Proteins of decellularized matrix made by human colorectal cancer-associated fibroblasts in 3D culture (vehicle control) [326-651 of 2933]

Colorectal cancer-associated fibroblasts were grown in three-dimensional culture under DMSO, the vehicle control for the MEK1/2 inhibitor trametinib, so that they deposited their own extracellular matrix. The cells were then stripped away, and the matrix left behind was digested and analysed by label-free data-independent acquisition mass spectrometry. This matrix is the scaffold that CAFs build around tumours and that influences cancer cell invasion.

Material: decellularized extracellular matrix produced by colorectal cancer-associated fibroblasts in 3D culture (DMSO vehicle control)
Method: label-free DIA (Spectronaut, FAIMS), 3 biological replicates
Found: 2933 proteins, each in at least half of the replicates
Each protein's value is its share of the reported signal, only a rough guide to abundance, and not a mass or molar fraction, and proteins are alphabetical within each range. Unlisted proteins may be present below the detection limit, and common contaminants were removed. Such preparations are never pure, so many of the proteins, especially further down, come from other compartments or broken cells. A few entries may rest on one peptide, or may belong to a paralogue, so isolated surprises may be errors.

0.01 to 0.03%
ABCF2
ABHD16A: known location: membrane
ACADVL: known location: mitochondrion
ACSL3: known location: mitochondrion and peroxisome
ACSL4: known location: mitochondrion and peroxisome
ACTN1: known location: cytoplasm and cytoskeleton
ACTR2: known location: cytoplasm and cytoskeleton
ADAMTSL1: known location: secreted and extracellular space
ADAR: known location: cytoplasm and nucleus
ADNP: known location: nucleus and chromosome
AKR1C1: known location: cytoplasm and cytosol
ALDH18A1: known location: mitochondrion
ALDH2: known location: mitochondrion
ALDOA: known location: cytoplasm and myofibril
ALPL: known location: cell membrane and extracellular vesicle membrane
ANGPTL2: known location: secreted
ANPEP: known location: cell membrane
ANXA11: known location: cytoplasm and melanosome
APOE: known location: secreted and extracellular space
ARF3/ARF1: known location: Golgi and cytoplasm
ARHGEF2: known location: cytoplasm and cytoskeleton
ARID1A: known location: nucleus
ARPC1A: known location: cytoplasm and cytoskeleton
ARPC2: known location: cytoplasm and cytoskeleton
ARPC4: known location: cytoplasm and cytoskeleton
ASS1: known location: cytoplasm and cytosol
ATP13A1: known location: endoplasmic reticulum
ATP2A2: known location: endoplasmic reticulum and sarcoplasmic reticulum membrane
ATP5PO: known location: mitochondrion
ATP6V1A: known location: cytoplasm and cytosol
BAZ1B: known location: nucleus
BCAM: known location: cell membrane
BOP1: known location: nucleus and nucleolus
BSG: known location: melanosome and cell membrane
BST2: known location: Golgi and cell membrane
BTBD2: known location: cytoplasm
BUB3: known location: nucleus and chromosome
BUD23: known location: nucleus and nucleoplasm
CAD: known location: cytoplasm and nucleus
CALD1: known location: cytoplasm and cytoskeleton
CAV2: known location: nucleus and cytoplasm
CCN1: known location: secreted
CCT2: known location: cytoplasm
CCT5: known location: cytoplasm and cytoskeleton
CCT7: known location: cytoplasm
CD109: known location: cell membrane
CDC42BPB: known location: cytoplasm and cell membrane
CDK5: known location: cytoplasm and nucleus
CENPV: known location: chromosome and centromere
CEP170B: known location: cytoplasm and cytoskeleton
CES1: known location: endoplasmic reticulum and cytoplasm
CHD4: known location: nucleus and cytoplasm
CLUH: known location: cytoplasm and cytoplasmic granule
CNP: known location: membrane and melanosome
CNTNAP1: known location: membrane and cell junction
COL15A1: known location: secreted and extracellular space
COPB1: known location: cytoplasm and Golgi
COPB2: known location: cytoplasm and cytosol
COX4I1: known location: mitochondrion
CPNE3: known location: nucleus and cytoplasm
CPSF7: known location: nucleus and cytoplasm
CPT1A: known location: mitochondrion
CS: known location: mitochondrion
CSNK2A1: known location: nucleus
CTBP1: known location: cytoplasm and nucleus
CTNND1: known location: cell junction and adherens junction
CTSB: known location: lysosome and melanosome
CYB5R3: known location: endoplasmic reticulum and mitochondrion
CYFIP1: known location: cytoplasm and perinuclear region
DCAF13: known location: nucleus and nucleolus
DCN: known location: secreted and extracellular space
DDX18: known location: nucleus and nucleolus
DDX39A: known location: nucleus and cytoplasm
DDX3X: known location: cell membrane and nucleus
DDX3Y: known location: cytoplasm and nucleus
DECR1: known location: mitochondrion
DHCR7: known location: endoplasmic reticulum
DHX30: known location: cytoplasm and mitochondrion
DHX57
DHX9: known location: nucleus and nucleoplasm
DNAJC11: known location: mitochondrion
DNM2: known location: cytoplasm and cytoskeleton
DPM1: known location: endoplasmic reticulum
DPP4: known location: secreted and cell membrane
DPY19L1: known location: endoplasmic reticulum
DPYSL2: known location: cytoplasm and cytosol
DPYSL3: known location: cytoplasm and cell projection
EDIL3: known location: secreted
EEF1G
EFEMP1: known location: secreted and extracellular space
EIF2S3: known location: cytoplasm and cytosol
EIF4A3: known location: nucleus and cytoplasm
EIF6: known location: cytoplasm and nucleus
ENDOD1: known location: secreted
EPRS1: known location: cytoplasm and cytosol
FAF2: known location: cytoplasm and lipid droplet
FAM120C
FARP1: known location: cell membrane and synapse
FASN: known location: cytoplasm and melanosome
FAT1: known location: cell membrane and nucleus
FBL: known location: nucleus and nucleolus
FBLN2: known location: secreted and extracellular space
FLNB: known location: cytoplasm and cell cortex
FSCN1: known location: cytoplasm and cytosol
FTSJ3: known location: nucleus and nucleolus
FUBP3: known location: nucleus
FUS: known location: nucleus
FXR1: known location: cytoplasm and cytoplasmic ribonucleoprotein granule
G6PD: known location: cytoplasm and cytosol
GALK1
GART
GBA1: known location: lysosome
GDPD3: known location: membrane and cytoplasm
GFPT1
GLG1: known location: Golgi and cytoplasm
GLUD1: known location: mitochondrion and endoplasmic reticulum
GNAI3: known location: cytoplasm and cell membrane
GNL2: known location: nucleus and nucleolus
GRN: known location: secreted and lysosome
H1-0: known location: nucleus and chromosome
H2AC21: known location: nucleus and chromosome
HACD3: known location: endoplasmic reticulum
HADHA: known location: mitochondrion
HELZ2: known location: cytoplasm
HGF
HNRNPC: known location: nucleus
HNRNPH2: known location: nucleus and nucleoplasm
HSD17B10: known location: mitochondrion
HSP90B1: known location: endoplasmic reticulum and sarcoplasmic reticulum lumen
HSPA1A/HSPA1B: known location: cytoplasm and nucleus
HSPA8: known location: cytoplasm and melanosome
HSPA9: known location: mitochondrion and nucleus
HSPD1: known location: mitochondrion
IDH2: known location: mitochondrion
IDUA: known location: lysosome
IFI16: known location: nucleus and cytoplasm
ILK: known location: cell junction and focal adhesion
INA
IQGAP1: known location: cell membrane and nucleus
ISG15: known location: cytoplasm and secreted
ITGB1: known location: cell membrane and cell projection
KDELR3: known location: endoplasmic reticulum and Golgi
KHSRP: known location: nucleus and cytoplasm
KIDINS220: known location: membrane and late endosome
KRT8: known location: cytoplasm and nucleus
LBR: known location: nucleus and endoplasmic reticulum
LEMD2: known location: nucleus and cytoplasm
LGALS9: known location: cytoplasm and nucleus
LIMA1: known location: cytoplasm and cell junction
LMO7
LRPPRC: known location: mitochondrion and nucleus
LRRC59: known location: microsome membrane and endoplasmic reticulum
LTBP3: known location: secreted and extracellular space
LZTS2: known location: cytoplasm and cytoskeleton
MAFG/MAFK: known location: nucleus
MAGED2
MAP1A: known location: cytoplasm and cytoskeleton
MARS1: known location: cytoplasm and cytosol
MATR3: known location: nucleus
MBOAT7: known location: endoplasmic reticulum
MCM3: known location: nucleus and chromosome
MCM6: known location: nucleus and chromosome
MCM7: known location: nucleus and chromosome
MFGE8: known location: membrane and secreted
MICAL1: known location: cytoplasm and cytoskeleton
MICAL2: known location: nucleus and cytoplasm
MINK1: known location: cytoplasm and postsynaptic density
MOGS: known location: endoplasmic reticulum
MOXD1: known location: endoplasmic reticulum
MRPL10: known location: mitochondrion
MRPL17: known location: mitochondrion
MRPL18: known location: mitochondrion
MRPL19: known location: mitochondrion
MRPL2: known location: mitochondrion
MRPL23: known location: mitochondrion
MRPL38: known location: mitochondrion
MRPS2: known location: mitochondrion
MRPS34: known location: mitochondrion
MRPS5: known location: mitochondrion
MRPS6: known location: mitochondrion
MTHFD1: known location: cytoplasm
MYBBP1A: known location: cytoplasm and nucleus
MYEF2: known location: nucleus
MYL12B/MYL12A
MYL6
MYL9: known location: cytoplasm and cytoskeleton
MYLK: known location: cytoplasm and cell projection
MYO1B
NAA15: known location: cytoplasm and nucleus
NAMPT: known location: nucleus and cytoplasm
NARS1: known location: cytoplasm
NAT10: known location: nucleus and nucleolus
NAT14: known location: membrane
NCLN: known location: endoplasmic reticulum
NDUFA10: known location: mitochondrion
NDUFA13: known location: mitochondrion and nucleus
NDUFA9: known location: mitochondrion
NDUFB4: known location: mitochondrion
NDUFS1: known location: mitochondrion
NDUFS2: known location: mitochondrion
NME2: known location: cytoplasm and cell projection
NOL7: known location: nucleus and nucleolus
NUMB: known location: cell membrane and endosome membrane
NUP93: known location: nucleus and nuclear pore complex
OAS3: known location: cytoplasm and nucleus
OGDH: known location: mitochondrion and nucleus
PALLD: known location: cytoplasm and cytoskeleton
PARP4: known location: cytoplasm and nucleus
PC: known location: mitochondrion
PCBP2: known location: nucleus and cytoplasm
PCK2: known location: mitochondrion
PCOLCE: known location: secreted
PCYT1A: known location: cytoplasm and cytosol
PDCD11: known location: nucleus and nucleolus
PDE5A
PDLIM7: known location: cytoplasm and cytoskeleton
PES1: known location: nucleus and nucleolus
PFKP: known location: cytoplasm
PKP2: known location: nucleus and cell junction
PLOD1: known location: rough endoplasmic reticulum membrane
PML: known location: nucleus and nucleoplasm
PNO1: known location: nucleus and nucleolus
POLR3E: known location: nucleus
POSTN: known location: Golgi and secreted
PPIL1: known location: nucleus
PRPF31: known location: nucleus and cajal body
PRPF6: known location: nucleus and nucleoplasm
PSMC5: known location: cytoplasm and nucleus
PSPC1: known location: nucleus and nucleolus
PTCD3: known location: mitochondrion
PTGES3: known location: cytoplasm
PXDN: known location: secreted and extracellular space
RAB11B: known location: recycling endosome membrane and cytoplasmic vesicle
RAB35: known location: cell membrane and membrane
RAB5A: known location: cell membrane and early endosome membrane
RAB6A: known location: Golgi and cytoplasmic vesicle
RAB7A: known location: cytoplasmic vesicle and phagosome membrane
RACGAP1: known location: nucleus and cytoplasm
RAE1: known location: cytoplasm and nucleus
RAP1B: known location: cell membrane and cytoplasm
RAVER1: known location: nucleus and cytoplasm
RBM15: known location: nucleus and nucleoplasm
RELN: known location: secreted and extracellular space
RNF213: known location: cytoplasm and cytosol
RNH1: known location: cytoplasm and nucleus
RNPS1: known location: nucleus and cytoplasm
RPL37A: known location: cytoplasm
RPL38: known location: cytoplasm
RPLP0/RPLP0P6: known location: nucleus and cytoplasm
RPN2: known location: endoplasmic reticulum
RPS15: known location: cytoplasm
RPS17: known location: cytoplasm and nucleus
RPS19: known location: cytoplasm and nucleus
RPS24: known location: cytoplasm and nucleus
RPSA: known location: cell membrane and cytoplasm
RRBP1: known location: endoplasmic reticulum
RRP12: known location: nucleus and nucleolus
RRS1: known location: nucleus and nucleolus
RSL1D1: known location: nucleus and nucleolus
RUVBL1: known location: nucleus and nucleoplasm
SEC23B: known location: cytoplasmic vesicle and copii-coated vesicle membrane
SEC61A1: known location: endoplasmic reticulum
SLC14A1: known location: cell membrane and basolateral cell membrane
SLC25A12: known location: mitochondrion
SLC25A13: known location: mitochondrion
SLC25A22: known location: mitochondrion
SLC25A24: known location: mitochondrion
SLC25A5: known location: mitochondrion and membrane
SLC35B2: known location: Golgi
SLC35E1: known location: membrane
SLTM: known location: nucleus
SMARCA1: known location: nucleus and chromosome
SMARCA5: known location: nucleus and chromosome
SMC3: known location: nucleus and chromosome
SND1: known location: cytoplasm and nucleus
SNRPD3: known location: cytoplasm and cytosol
SNX18: known location: endomembrane system and endosome membrane
SNX9: known location: cytoplasmic vesicle membrane and cell membrane
SOAT1: known location: endoplasmic reticulum
SPATS2L: known location: cytoplasm and nucleus
SPCS2: known location: endoplasmic reticulum
SPEG: known location: nucleus
SRP68: known location: cytoplasm and nucleus
SRPX: known location: cell surface
SRSF10: known location: nucleus and cytoplasm
SRSF6: known location: nucleus
SRSF7: known location: nucleus and cytoplasm
STAT2: known location: cytoplasm and nucleus
STAU1: known location: cytoplasm and rough endoplasmic reticulum
STING1: known location: endoplasmic reticulum and cytoplasm
SUMO1: known location: nucleus and cytoplasm
SUPT16H: known location: nucleus and chromosome
SVEP1: known location: secreted and nucleus
SYNJ2: known location: cytoplasm and cell membrane
SYNPO: known location: cytoplasm and cytoskeleton
TAP2: known location: endoplasmic reticulum
TBL2
TCIRG1: known location: membrane
THBS1: known location: secreted and cell surface
THEM6: known location: secreted
THOC3: known location: nucleus
TINAGL1: known location: secreted
TMEM176A: known location: membrane
TMEM33: known location: endoplasmic reticulum and melanosome
TRA2B: known location: nucleus
TRIO: known location: cytoplasm and cell projection
TRPM4: known location: cell membrane and endoplasmic reticulum
TRPV2: known location: cell membrane and cytoplasm
TSPO: known location: mitochondrion
TUBA1C: known location: cytoplasm and cytoskeleton
TUBA3C/TUBA3D: known location: cytoplasm and cytoskeleton
TUBB2A: known location: cytoplasm and cytoskeleton
UFL1: known location: endoplasmic reticulum and cytoplasm
UQCRC1: known location: mitochondrion
UQCRC2: known location: mitochondrion
UQCRQ: known location: mitochondrion
UTP6: known location: nucleus and nucleolus
VAT1: known location: cytoplasm and mitochondrion
VCAN: known location: secreted and extracellular space
VCL: known location: cell membrane and cell junction
VPS35: known location: cytoplasm and membrane
WDR36: known location: nucleus and nucleolus
WNT2B: known location: secreted and extracellular space
WNT5B: known location: secreted and extracellular space
YES1: known location: cell membrane and cytoplasm
YTHDF3: known location: cytoplasm and cytosol